Proteome of the 7,400 g low-speed pellet from human liver homogenate [1-258 of 3612]

During microsome preparation, liver homogenate is first centrifuged for 10 minutes at 7,400 g. The resulting pellet, normally discarded, is expected to collect nuclei, unbroken cells, cytoskeletal debris, extracellular matrix and heavier mitochondria. In this study, however, nuclear proteins as a whole made up a smaller share of this pellet's protein than of whole liver or hepatocytes, so nuclei were not concentrated here as commonly assumed.

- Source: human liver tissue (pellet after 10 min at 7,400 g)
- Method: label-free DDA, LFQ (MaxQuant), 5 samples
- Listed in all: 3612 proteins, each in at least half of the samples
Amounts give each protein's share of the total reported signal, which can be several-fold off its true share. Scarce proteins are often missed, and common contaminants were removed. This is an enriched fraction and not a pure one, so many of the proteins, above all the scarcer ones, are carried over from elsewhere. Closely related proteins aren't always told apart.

- CPS1, Carbamoyl-phosphate synthase [ammonia], mitochondrial [P31327] | 36000 ppm, known location: mitochondrion and nucleus
- KRT8, Keratin, type II cytoskeletal 8 [P05787] | 15000 ppm, known location: cytoplasm and nucleus
- ADH1B, All-trans-retinol dehydrogenase [NAD(+)] ADH1B [P00325] | 14000 ppm, known location: cytoplasm
- KRT18, Keratin, type I cytoskeletal 18 [P05783] | 13000 ppm, known location: nucleus and cytoplasm
- GLUD1, Glutamate dehydrogenase 1, mitochondrial [P00367] | 13000 ppm, known location: mitochondrion and endoplasmic reticulum
- ACTG1, Actin, cytoplasmic 2 [P63261] | 13000 ppm, known location: cytoplasm and cytoskeleton
- HBB, Hemoglobin subunit beta [P68871] | 12000 ppm
- HMGCS2, Hydroxymethylglutaryl-CoA synthase, mitochondrial [P54868] | 12000 ppm, known location: mitochondrion
- CES1, Liver carboxylesterase 1 [P23141] | 12000 ppm, known location: endoplasmic reticulum and cytoplasm
- AGXT, Alanine--glyoxylate aminotransferase [P21549] | 12000 ppm, known location: peroxisome
- HBA1, Hemoglobin subunit alpha [P69905] | 12000 ppm
- ALDH2, Aldehyde dehydrogenase, mitochondrial [P05091] | 11000 ppm, known location: mitochondrion
- ATP5F1B, ATP synthase F(1) complex subunit beta, mitochondrial [P06576] | 10000 ppm, known location: mitochondrion
- ALB, Albumin [P02768] | 9500 ppm, known location: secreted
- EPHX1, Epoxide hydrolase 1 [P07099] | 8100 ppm, known location: microsome membrane and endoplasmic reticulum
- GATM, Glycine amidinotransferase, mitochondrial [P50440] | 7800 ppm, known location: mitochondrion and cytoplasm
- ACAA2, 3-ketoacyl-CoA thiolase, mitochondrial [P42765] | 7500 ppm, known location: mitochondrion
- ACSL1, Long-chain-fatty-acid--CoA ligase 1 [P33121] | 7300 ppm, known location: mitochondrion and peroxisome
- MYH9, Myosin-9 [P35579] | 7000 ppm, known location: cytoplasm and cytoskeleton
- H3C1/H3-5, Histone H3.1 [P68431] | 6900 ppm, known location: nucleus and chromosome
- H4C1, Histone H4 [P62805] | 6600 ppm, known location: nucleus and chromosome
- EHHADH, Peroxisomal bifunctional enzyme [Q08426] | 6600 ppm, known location: peroxisome
- H2BC14/H2BC15/H2BC9/…, Histone H2B type 1-M [Q99879] | 6000 ppm, known location: nucleus and chromosome
- ATP5F1A, ATP synthase F(1) complex subunit alpha, mitochondrial [P25705] | 6000 ppm, known location: mitochondrion and cell membrane
- ADH4, All-trans-retinol dehydrogenase [NAD(+)] ADH4 [P08319] | 5900 ppm, known location: cytoplasm
- PCK2, Phosphoenolpyruvate carboxykinase [GTP], mitochondrial [Q16822] | 5900 ppm, known location: mitochondrion
- P4HB, Protein disulfide-isomerase [P07237] | 5800 ppm, known location: endoplasmic reticulum and melanosome
- HADHA, Trifunctional enzyme subunit alpha, mitochondrial [P40939] | 5700 ppm, known location: mitochondrion
- SPTAN1, Spectrin alpha chain, non-erythrocytic 1 [Q13813] | 5100 ppm, known location: cytoplasm and cytoskeleton
- H2AC20/H2AC18/H2AC7, Histone H2A type 2-C [Q16777] | 5100 ppm, known location: nucleus and chromosome
- ACAT1, Acetyl-CoA acetyltransferase, mitochondrial [P24752] | 5100 ppm, known location: mitochondrion
- ECHS1, Enoyl-CoA hydratase, mitochondrial [P30084] | 4900 ppm, known location: mitochondrion
- COL6A3, Collagen alpha-3(VI) chain [P12111] | 4400 ppm, known location: secreted and extracellular space
- CAT, Catalase [P04040] | 4400 ppm, known location: peroxisome
- HSP90B1, Endoplasmin [P14625] | 4400 ppm, known location: endoplasmic reticulum and sarcoplasmic reticulum lumen
- HSD17B4, Peroxisomal multifunctional enzyme type 2 [P51659] | 4400 ppm, known location: peroxisome
- ALDH6A1, Methylmalonate-semialdehyde/malonate-semialdehyde dehydrogenase [acylating], mitochondrial [Q02252] | 4300 ppm, known location: mitochondrion
- ARG1, Arginase-1 [P05089] | 4300 ppm, known location: cytoplasm and cytoplasmic granule
- HSPD1, 60 kDa heat shock protein, mitochondrial [P10809] | 4300 ppm, known location: mitochondrion
- SPTBN1, Spectrin beta chain, non-erythrocytic 1 [Q01082] | 4200 ppm, known location: cytoplasm and cytoskeleton
- SLC25A5, ADP/ATP translocase 2 [P05141] | 4200 ppm, known location: mitochondrion and membrane
- ALDOB, Fructose-bisphosphate aldolase B [P05062] | 4200 ppm, known location: cytoplasm and cytosol
- EEF1A1/EEF1A1P5, Elongation factor 1-alpha 1 [P68104] | 4200 ppm, known location: cytoplasm and nucleus
- GOT2, Aspartate aminotransferase, mitochondrial [P00505] | 4100 ppm, known location: mitochondrion and cell membrane
- ALDH4A1, Delta-1-pyrroline-5-carboxylate dehydrogenase, mitochondrial [P30038] | 4100 ppm, known location: mitochondrion
- PC, Pyruvate carboxylase, mitochondrial [P11498] | 4000 ppm, known location: mitochondrion
- DCXR, L-xylulose reductase [Q7Z4W1] | 3700 ppm, known location: membrane
- OTC, Ornithine transcarbamylase, mitochondrial [P00480] | 3700 ppm, known location: mitochondrion
- CALR, Calreticulin [P27797] | 3700 ppm, known location: endoplasmic reticulum and cytoplasm
- ABAT, 4-aminobutyrate aminotransferase, mitochondrial [P80404] | 3300 ppm, known location: mitochondrion
- TST, Thiosulfate sulfurtransferase [Q16762] | 3300 ppm, known location: mitochondrion
- PLEC, Plectin [Q15149] | 3300 ppm, known location: cytoplasm and cytoskeleton
- NNT, NAD(P) transhydrogenase, mitochondrial [Q13423] | 3200 ppm, known location: mitochondrion
- VIM, Vimentin [P08670] | 3200 ppm, known location: cytoplasm and cytoskeleton
- GSTA1, Glutathione S-transferase A1 [P08263] | 3100 ppm, known location: cytoplasm
- SLC25A13, Electrogenic aspartate/glutamate antiporter SLC25A13, mitochondrial [Q9UJS0] | 3000 ppm, known location: mitochondrion
- GANAB, Neutral alpha-glucosidase AB [Q14697] | 2900 ppm, known location: endoplasmic reticulum and Golgi
- ACTN4, Alpha-actinin-4 [O43707] | 2800 ppm, known location: nucleus and cytoplasm
- HADHB, Trifunctional enzyme subunit beta, mitochondrial [P55084] | 2800 ppm, known location: mitochondrion and endoplasmic reticulum
- IDH2, Isocitrate dehydrogenase [NADP], mitochondrial [P48735] | 2800 ppm, known location: mitochondrion
- ACADVL, Very long-chain specific acyl-CoA dehydrogenase, mitochondrial [P49748] | 2700 ppm, known location: mitochondrion
- ACSM2B, Acyl-coenzyme A synthetase ACSM2B, mitochondrial [Q68CK6] | 2700 ppm, known location: mitochondrion
- SLC27A5, Long-chain fatty acid transport protein 5 [Q9Y2P5] | 2700 ppm, known location: endoplasmic reticulum and microsome
- ECH1, Delta(3,5)-Delta(2,4)-dienoyl-CoA isomerase, mitochondrial [Q13011] | 2700 ppm, known location: mitochondrion and peroxisome
- HSPA5, Endoplasmic reticulum chaperone BiP [P11021] | 2600 ppm, known location: endoplasmic reticulum and melanosome
- FN1, Fibronectin [P02751] | 2600 ppm, known location: secreted and extracellular space
- HSPA9, Stress-70 protein, mitochondrial [P38646] | 2600 ppm, known location: mitochondrion and nucleus
- C3, Complement C3 [P01024] | 2600 ppm, known location: secreted and cell surface
- LMNA, Prelamin-A/C [P02545] | 2500 ppm, known location: nucleus and nucleoplasm
- FLNB, Filamin-B [O75369] | 2500 ppm, known location: cytoplasm and cell cortex
- UGP2, UTP--glucose-1-phosphate uridylyltransferase [Q16851] | 2500 ppm, known location: cytoplasm
- ETFA, Electron transfer flavoprotein subunit alpha, mitochondrial [P13804] | 2500 ppm, known location: mitochondrion
- DECR1, 2,4-dienoyl-CoA reductase [(3E)-enoyl-CoA-producing], mitochondrial [Q16698] | 2400 ppm, known location: mitochondrion
- PHB2, Prohibitin-2 [Q99623] | 2400 ppm, known location: mitochondrion and cytoplasm
- FABP1, Fatty acid-binding protein, liver [P07148] | 2400 ppm, known location: cytoplasm
- MDH2, Malate dehydrogenase, mitochondrial [P40926] | 2400 ppm, known location: mitochondrion
- MAOB, Amine oxidase [flavin-containing] B [P27338] | 2400 ppm, known location: mitochondrion
- CTSD, Cathepsin D [P07339] | 2300 ppm, known location: lysosome and melanosome
- HADH, Hydroxyacyl-coenzyme A dehydrogenase, mitochondrial [Q16836] | 2300 ppm, known location: mitochondrion
- RRBP1, Ribosome-binding protein 1 [Q9P2E9] | 2300 ppm, known location: endoplasmic reticulum
- PHB1, Prohibitin 1 [P35232] | 2300 ppm, known location: mitochondrion and nucleus
- ASS1, Argininosuccinate synthase [P00966] | 2300 ppm, known location: cytoplasm and cytosol
- HAO1, 2-Hydroxyacid oxidase 1 [Q9UJM8] | 2300 ppm, known location: peroxisome
- MTTP, Microsomal triglyceride transfer protein large subunit [P55157] | 2200 ppm, known location: endoplasmic reticulum and Golgi
- AOX1, Aldehyde oxidase [Q06278] | 2200 ppm, known location: cytoplasm
- BDH1, D-beta-hydroxybutyrate dehydrogenase, mitochondrial [Q02338] | 2200 ppm, known location: mitochondrion
- PEBP1, Phosphatidylethanolamine-binding protein 1 [P30086] | 2200 ppm, known location: cytoplasm
- H1-4, Histone H1.4 [P10412] | 2200 ppm, known location: nucleus and chromosome
- PDIA3, Protein disulfide-isomerase A3 [P30101] | 2100 ppm, known location: endoplasmic reticulum and melanosome
- HSD17B6, 17-beta-hydroxysteroid dehydrogenase type 6 [O14756] | 2100 ppm, known location: microsome membrane and early endosome membrane
- GAPDH, Glyceraldehyde-3-phosphate dehydrogenase [P04406] | 2100 ppm, known location: cytoplasm and cytosol
- SCP2, Sterol carrier protein 2 [P22307] | 2100 ppm, known location: peroxisome and cytoplasm
- MTHFD1, C-1-tetrahydrofolate synthase, cytoplasmic [P11586] | 2000 ppm, known location: cytoplasm
- FTCD, Formimidoyltransferase-cyclodeaminase [O95954] | 2000 ppm, known location: cytoplasm and cytosol
- ETFB, Electron transfer flavoprotein subunit beta [P38117] | 2000 ppm, known location: mitochondrion
- UGT2B7, UDP-glucuronosyltransferase 2B7 [P16662] | 2000 ppm, known location: endoplasmic reticulum
- RPN1, Dolichyl-diphosphooligosaccharide--protein glycosyltransferase subunit 1 [P04843] | 2000 ppm, known location: endoplasmic reticulum and melanosome
- FMO3, Flavin-containing monooxygenase 3 [P31513] | 2000 ppm, known location: microsome membrane and endoplasmic reticulum
- ACAA1, 3-ketoacyl-CoA thiolase, peroxisomal [P09110] | 2000 ppm, known location: peroxisome
- CYP2A7, Cytochrome P450 2A7 [P20853] | 2000 ppm, known location: endoplasmic reticulum and microsome membrane
- ACADSB, Short/branched chain specific acyl-CoA dehydrogenase, mitochondrial [P45954] | 2000 ppm, known location: mitochondrion
- HSPE1, 10 kDa heat shock protein, mitochondrial [P61604] | 2000 ppm, known location: mitochondrion
- GLYAT, Glycine N-acyltransferase [Q6IB77] | 2000 ppm, known location: mitochondrion
- SARDH, Sarcosine dehydrogenase, mitochondrial [Q9UL12] | 2000 ppm, known location: mitochondrion
- AIFM1, Apoptosis-inducing factor 1, mitochondrial [O95831] | 1900 ppm, known location: mitochondrion and cytoplasm
- FASN, Fatty acid synthase [P49327] | 1900 ppm, known location: cytoplasm and melanosome
- CYB5A, Cytochrome b5 [P00167] | 1900 ppm, known location: endoplasmic reticulum and microsome membrane
- HSPG2, Basement membrane-specific heparan sulfate proteoglycan core protein [P98160] | 1900 ppm, known location: secreted and extracellular space
- PDIA4, Protein disulfide-isomerase A4 [P13667] | 1900 ppm, known location: endoplasmic reticulum and melanosome
- ACADM, Medium-chain specific acyl-CoA dehydrogenase, mitochondrial [P11310] | 1800 ppm, known location: mitochondrion
- PRDX1, Peroxiredoxin-1 [Q06830] | 1800 ppm, known location: cytoplasm and melanosome
- MT-CO2, Cytochrome c oxidase subunit 2 [P00403] | 1700 ppm, known location: mitochondrion
- EEF2, Elongation factor 2 [P13639] | 1700 ppm, known location: cytoplasm and nucleus
- GLDC, Glycine dehydrogenase (decarboxylating), mitochondrial [P23378] | 1700 ppm, known location: mitochondrion
- CYP2C9, Cytochrome P450 2C9 [P11712] | 1700 ppm, known location: endoplasmic reticulum and microsome membrane
- BHMT, Betaine--homocysteine S-methyltransferase 1 [Q93088] | 1700 ppm, known location: cytoplasm and cytosol
- IGHG1 [A0A087WYC5] | 1700 ppm
- CANX, Calnexin [P27824] | 1700 ppm, known location: endoplasmic reticulum and mitochondrion
- NADK2, NAD kinase 2, mitochondrial [Q4G0N4] | 1700 ppm, known location: mitochondrion
- C4B, Complement C4-B [P0C0L5] | 1700 ppm, known location: secreted and synapse
- ALDH7A1, Alpha-aminoadipic semialdehyde dehydrogenase [P49419] | 1700 ppm, known location: cytoplasm and cytosol
- UGT2B4, UDP-glucuronosyltransferase 2B4 [P06133] | 1700 ppm, known location: endoplasmic reticulum
- SOD2, Superoxide dismutase [Mn], mitochondrial [P04179] | 1700 ppm, known location: mitochondrion
- GRHPR, Glyoxylate reductase/hydroxypyruvate reductase [Q9UBQ7] | 1700 ppm
- ALDH1A1, Aldehyde dehydrogenase 1A1 [P00352] | 1600 ppm, known location: cytoplasm and cytosol
- TUBA1B, Tubulin alpha-1B chain [P68363] | 1600 ppm, known location: cytoplasm and cytoskeleton
- ANXA6, Annexin A6 [P08133] | 1600 ppm, known location: cytoplasm and melanosome
- ALDH5A1, Succinate-semialdehyde dehydrogenase, mitochondrial [P51649] | 1600 ppm, known location: mitochondrion
- UGT2B15, UDP-glucuronosyltransferase 2B15 [P54855] | 1600 ppm, known location: endoplasmic reticulum
- IQGAP2, Ras GTPase-activating-like protein IQGAP2 [Q13576] | 1600 ppm
- SND1, Staphylococcal nuclease domain-containing protein 1 [Q7KZF4] | 1600 ppm, known location: cytoplasm and nucleus
- ALDH1B1, Aldehyde dehydrogenase X, mitochondrial [P30837] | 1600 ppm, known location: mitochondrion
- COL6A1, Collagen alpha-1(VI) chain [P12109] | 1600 ppm, known location: secreted and extracellular space
- TF, Serotransferrin [P02787] | 1500 ppm, known location: secreted
- RPN2, Dolichyl-diphosphooligosaccharide--protein glycosyltransferase subunit 2 [P04844] | 1500 ppm, known location: endoplasmic reticulum
- ETFDH, Electron transfer flavoprotein-ubiquinone oxidoreductase, mitochondrial [Q16134] | 1500 ppm, known location: mitochondrion
- S100A9, Protein S100-A9 [P06702] | 1500 ppm, known location: secreted and cytoplasm
- RPS27A, Ubiquitin-ribosomal protein eS31 fusion protein [P62979] | 1500 ppm, known location: cytoplasm and nucleus
- FH, Fumarate hydratase, mitochondrial [P07954] | 1500 ppm, known location: mitochondrion and cytoplasm
- ADH1C, Alcohol dehydrogenase 1C [P00326] | 1500 ppm, known location: cytoplasm
- ADH6, Alcohol dehydrogenase 6 [P28332] | 1500 ppm, known location: cytoplasm
- HSD17B13, 17-beta-hydroxysteroid dehydrogenase 13 [Q7Z5P4] | 1400 ppm, known location: lipid droplet and endoplasmic reticulum
- AHNAK, Neuroblast differentiation-associated protein AHNAK [Q09666] | 1400 ppm, known location: nucleus
- HSPB1, Heat shock protein beta-1 [P04792] | 1400 ppm, known location: cytoplasm and nucleus
- SHMT1, Serine hydroxymethyltransferase, cytosolic [P34896] | 1400 ppm, known location: cytoplasm
- SDHA, Succinate dehydrogenase [ubiquinone] flavoprotein subunit, mitochondrial [P31040] | 1400 ppm, known location: mitochondrion
- FGA, Fibrinogen alpha chain [P02671] | 1400 ppm, known location: secreted
- PPIB, Peptidyl-prolyl cis-trans isomerase B [P23284] | 1400 ppm, known location: virion and endoplasmic reticulum
- CRYZ, Quinone oxidoreductase [Q08257] | 1400 ppm, known location: cytoplasm
- HNRNPM, Heterogeneous nuclear ribonucleoprotein M [P52272] | 1400 ppm, known location: nucleus and nucleolus
- UQCRC2, Cytochrome b-c1 complex subunit 2, mitochondrial [P22695] | 1300 ppm, known location: mitochondrion
- HSPA8, Heat shock cognate 71 kDa protein [P11142] | 1300 ppm, known location: cytoplasm and melanosome
- MAOA, Amine oxidase [flavin-containing] A [P21397] | 1300 ppm, known location: mitochondrion
- PIPOX, Peroxisomal sarcosine oxidase [Q9P0Z9] | 1300 ppm, known location: peroxisome
- ALDH1L1, Cytosolic 10-formyltetrahydrofolate dehydrogenase [O75891] | 1300 ppm, known location: cytoplasm and cytosol
- H1-0, Histone H1.0 [P07305] | 1300 ppm, known location: nucleus and chromosome
- APOB, Apolipoprotein B-100 [P04114] | 1300 ppm, known location: cytoplasm and secreted
- CYP2C8, Cytochrome P450 2C8 [P10632] | 1300 ppm, known location: endoplasmic reticulum and microsome membrane
- TPP1, Tripeptidyl-peptidase 1 [O14773] | 1300 ppm, known location: lysosome and melanosome
- UGT1A4, UDP-glucuronosyltransferase 1A4 [P22310] | 1300 ppm, known location: endoplasmic reticulum
- AKR1C1, Aldo-keto reductase family 1 member C1 [Q04828] | 1300 ppm, known location: cytoplasm and cytosol
- DMGDH, Dimethylglycine dehydrogenase, mitochondrial [Q9UI17] | 1300 ppm, known location: mitochondrion
- ACOX2, Peroxisomal acyl-coenzyme A oxidase 2 [Q99424] | 1300 ppm, known location: peroxisome
- ACADS, Short-chain specific acyl-CoA dehydrogenase, mitochondrial [P16219] | 1300 ppm, known location: mitochondrion
- SLC25A3, Solute carrier family 25 member 3 [Q00325] | 1300 ppm, known location: mitochondrion
- VDAC1, Non-selective voltage-gated ion channel VDAC1 [P21796] | 1300 ppm, known location: mitochondrion and cell membrane
- MSN, Moesin [P26038] | 1300 ppm, known location: cell membrane and cytoplasm
- ACOX1, Peroxisomal acyl-coenzyme A oxidase 1 [Q15067] | 1300 ppm, known location: peroxisome
- PDIA6, Protein disulfide-isomerase A6 [Q15084] | 1200 ppm, known location: endoplasmic reticulum and cell membrane
- SORD, Sorbitol dehydrogenase [Q00796] | 1200 ppm, known location: mitochondrion and cell projection
- TUBB4B, Tubulin beta-4B chain [P68371] | 1200 ppm, known location: cytoplasm and cytoskeleton
- CYP27A1, Sterol 26-hydroxylase, mitochondrial [Q02318] | 1200 ppm, known location: mitochondrion
- RDH16, Retinol dehydrogenase 16 [O75452] | 1200 ppm, known location: microsome membrane and endoplasmic reticulum
- MTCH2, Mitochondrial carrier homolog 2 [Q9Y6C9] | 1200 ppm, known location: mitochondrion
- SHMT2, Serine hydroxymethyltransferase, mitochondrial [P34897] | 1200 ppm, known location: mitochondrion and cytoplasm
- MGST1, Microsomal glutathione S-transferase 1 [P10620] | 1200 ppm, known location: endoplasmic reticulum and mitochondrion
- CYP4A11, Cytochrome P450 4A11 [Q02928] | 1200 ppm, known location: endoplasmic reticulum and microsome membrane
- HIBCH, 3-hydroxyisobutyryl-CoA hydrolase, mitochondrial [Q6NVY1] | 1200 ppm, known location: mitochondrion
- MPST, 3-mercaptopyruvate sulfurtransferase [P25325] | 1200 ppm, known location: cytoplasm and mitochondrion
- DYNC1H1, Cytoplasmic dynein 1 heavy chain 1 [Q14204] | 1200 ppm, known location: cytoplasm and cytoskeleton
- SLC25A1, Tricarboxylate transport protein, mitochondrial [P53007] | 1200 ppm, known location: mitochondrion
- ATP5F1C, ATP synthase F(1) complex subunit gamma, mitochondrial [P36542] | 1200 ppm, known location: mitochondrion
- HGD, Homogentisate 1,2-dioxygenase [Q93099] | 1100 ppm
- HNRNPA2B1, Heterogeneous nuclear ribonucleoproteins A2/B1 [P22626] | 1100 ppm, known location: nucleus and nucleoplasm
- UQCRC1, Cytochrome b-c1 complex subunit 1, mitochondrial [P31930] | 1100 ppm, known location: mitochondrion
- PYGL, Glycogen phosphorylase, liver form [P06737] | 1100 ppm, known location: cytoplasm and cytosol
- FGB, Fibrinogen beta chain [P02675] | 1100 ppm, known location: secreted
- SUCLG2, Succinate--CoA ligase [GDP-forming] subunit beta, mitochondrial [Q96I99] | 1100 ppm, known location: mitochondrion
- SOD1, Superoxide dismutase [Cu-Zn] [P00441] | 1100 ppm, known location: cytoplasm and nucleus
- TUFM, Elongation factor Tu, mitochondrial [P49411] | 1100 ppm, known location: mitochondrion
- MYH10, Myosin-10 [P35580] | 1100 ppm, known location: cell projection and lamellipodium
- NIPSNAP1, Protein NipSnap homolog 1 [Q9BPW8] | 1100 ppm, known location: mitochondrion
- ECI2, Enoyl-CoA delta isomerase 2 [O75521] | 1100 ppm, known location: mitochondrion and peroxisome
- CYP4F3, Cytochrome P450 4F3 [Q08477] | 1100 ppm, known location: endoplasmic reticulum and microsome membrane
- SLC2A2, Solute carrier family 2, facilitated glucose transporter member 2 [P11168] | 1100 ppm, known location: cell membrane
- CLTC, Clathrin heavy chain 1 [Q00610] | 1100 ppm, known location: cytoplasmic vesicle membrane and membrane
- PRDX4, Peroxiredoxin-4 [Q13162] | 1100 ppm, known location: cytoplasm and endoplasmic reticulum
- FGG, Fibrinogen gamma chain [P02679] | 1100 ppm, known location: secreted
- TLN1, Talin-1 [Q9Y490] | 1000 ppm, known location: cell projection and ruffle membrane
- HSD17B10, 3-hydroxyacyl-CoA dehydrogenase type-2 [Q99714] | 1000 ppm, known location: mitochondrion
- POR, NADPH--cytochrome P450 reductase [P16435] | 1000 ppm, known location: endoplasmic reticulum
- CPT2, Carnitine O-palmitoyltransferase 2, mitochondrial [P23786] | 1000 ppm, known location: mitochondrion
- TGM2, Protein-glutamine gamma-glutamyltransferase 2 [P21980] | 1000 ppm, known location: cytoplasm and cytosol
- CTNNA1, Catenin alpha-1 [P35221] | 1000 ppm, known location: cytoplasm and cytoskeleton
- FMO5, Flavin-containing monooxygenase 5 [P49326] | 1000 ppm, known location: microsome membrane and endoplasmic reticulum
- HP, Haptoglobin [P00738] | 1000 ppm, known location: secreted
- HSD11B1, 11-beta-hydroxysteroid dehydrogenase 1 [P28845] | 990 ppm, known location: endoplasmic reticulum
- TKFC, Triokinase/FMN cyclase [Q3LXA3] | 990 ppm
- SLC27A2, Long-chain fatty acid transport protein 2 [O14975] | 990 ppm, known location: endoplasmic reticulum and peroxisome
- NPM1, Nucleophosmin [P06748] | 980 ppm, known location: nucleus and nucleolus
- ALDH3A2, Aldehyde dehydrogenase family 3 member A2 [P51648] | 980 ppm, known location: microsome membrane and endoplasmic reticulum
- ANXA2/ANXA2P2, Annexin A2 [P07355] | 980 ppm, known location: secreted and extracellular space
- ABCD3, ATP-binding cassette sub-family D member 3 [P28288] | 980 ppm, known location: peroxisome
- TMT1A, Thiol S-methyltransferase TMT1A [Q9H8H3] | 970 ppm, known location: lipid droplet and endoplasmic reticulum
- ATP5PD, ATP synthase peripheral stalk subunit d, mitochondrial [O75947] | 970 ppm, known location: mitochondrion
- ACO2, Aconitate hydratase, mitochondrial [Q99798] | 970 ppm, known location: mitochondrion
- AGMAT, Guanidino acid hydrolase, mitochondrial [Q9BSE5] | 960 ppm, known location: mitochondrion
- FLNA, Filamin-A [P21333] | 960 ppm, known location: cytoplasm and cell cortex
- AGL, Glycogen debranching enzyme [P35573] | 950 ppm, known location: cytoplasm
- CYB5R3, NADH-cytochrome b5 reductase 3 [P00387] | 950 ppm, known location: endoplasmic reticulum and mitochondrion
- FBP1, Fructose-1,6-bisphosphatase 1 [P09467] | 950 ppm
- IVD, Isovaleryl-CoA dehydrogenase, mitochondrial [P26440] | 950 ppm, known location: mitochondrion
- ATP5PB, ATP synthase peripheral stalk subunit b, mitochondrial [P24539] | 950 ppm, known location: mitochondrion
- HMGCL, Hydroxymethylglutaryl-CoA lyase, mitochondrial [P35914] | 940 ppm, known location: mitochondrion and peroxisome
- RPL4, Large ribosomal subunit protein uL4 [P36578] | 940 ppm, known location: cytoplasm
- ATP5PO, ATP synthase peripheral stalk subunit OSCP, mitochondrial [P48047] | 940 ppm, known location: mitochondrion
- SDHB, Succinate dehydrogenase [ubiquinone] iron-sulfur subunit, mitochondrial [P21912] | 940 ppm, known location: mitochondrion
- PGM1, Phosphoglucomutase-1 [P36871] | 940 ppm, known location: cytoplasm
- APOE, Apolipoprotein E [P02649] | 930 ppm, known location: secreted and extracellular space
- HSP90AA1, Heat shock protein HSP 90-alpha [P07900] | 930 ppm, known location: nucleus and cytoplasm
- RPL3, Large ribosomal subunit protein uL3 [P39023] | 920 ppm, known location: nucleus and nucleolus
- CES2, Cocaine esterase [O00748] | 910 ppm, known location: endoplasmic reticulum
- ACAD11, Acyl-CoA dehydrogenase family member 11 [Q709F0] | 910 ppm, known location: peroxisome and mitochondrion
- COX4I1, Cytochrome c oxidase subunit 4 isoform 1, mitochondrial [P13073] | 910 ppm, known location: mitochondrion
- SLC25A20, Mitochondrial carnitine/acylcarnitine carrier protein [O43772] | 900 ppm, known location: mitochondrion
- CRAT, Carnitine O-acetyltransferase [P43155] | 900 ppm, known location: endoplasmic reticulum and peroxisome
- MTARC2, Mitochondrial amidoxime reducing component 2 [Q969Z3] | 900 ppm, known location: mitochondrion and peroxisome
- RPS3, Small ribosomal subunit protein uS3 [P23396] | 890 ppm, known location: cytoplasm and nucleus
- ECI1, Enoyl-CoA delta isomerase 1, mitochondrial [P42126] | 890 ppm, known location: mitochondrion
- HBD, Hemoglobin subunit delta [P02042] | 890 ppm
- HPD, 4-hydroxyphenylpyruvate dioxygenase [P32754] | 890 ppm, known location: cytoplasm and endoplasmic reticulum
- TPM3, Tropomyosin alpha-3 chain [P06753] | 890 ppm, known location: cytoplasm and cytoskeleton
- STOM, Stomatin [P27105] | 890 ppm, known location: cell membrane and cytoplasm
- BAAT, Bile acid-CoA:amino acid N-acyltransferase [Q14032] | 890 ppm, known location: cytoplasm and cytosol
- CYP3A4, Cytochrome P450 3A4 [P08684] | 880 ppm, known location: endoplasmic reticulum and microsome membrane
- CYP2E1, Cytochrome P450 2E1 [P05181] | 870 ppm, known location: endoplasmic reticulum and microsome membrane
- ATP1A1, Sodium/potassium-transporting ATPase subunit alpha-1 [P05023] | 870 ppm, known location: cell membrane and basolateral cell membrane
- CYP1A2, Cytochrome P450 1A2 [P05177] | 860 ppm, known location: endoplasmic reticulum and microsome membrane
- CYP2D6, Cytochrome P450 2D6 [P10635] | 850 ppm, known location: endoplasmic reticulum and microsome membrane
- VCL, Vinculin [P18206] | 850 ppm, known location: cell membrane and cell junction
- MMUT, Methylmalonyl-CoA mutase, mitochondrial [P22033] | 850 ppm, known location: mitochondrion and cytoplasm
- CALM2, Calmodulin [E7EMB3] | 850 ppm
- S100A8, Protein S100-A8 [P05109] | 840 ppm, known location: secreted and cytoplasm
- AK2, Adenylate kinase 2, mitochondrial [P54819] | 840 ppm, known location: mitochondrion
- PRDX3, Thioredoxin-dependent peroxide reductase, mitochondrial [P30048] | 840 ppm, known location: mitochondrion and cytoplasm
- LRPPRC, Leucine-rich PPR motif-containing protein, mitochondrial [P42704] | 840 ppm, known location: mitochondrion and nucleus
- RPS3A, Small ribosomal subunit protein eS1 [P61247] | 840 ppm, known location: cytoplasm and nucleus
- UGT2B10, UDP-glucuronosyltransferase 2B10 [P36537] | 830 ppm, known location: microsome membrane and endoplasmic reticulum

Core histones, keratins 8 and 18, spectrins and collagen VI rank high alongside mitochondrial matrix enzymes such as CPS1, glutamate dehydrogenase and HMG-CoA synthase 2. This mix matches the material expected to sediment at low speed. It is a crude fraction, and ER and cytosolic proteins are still present.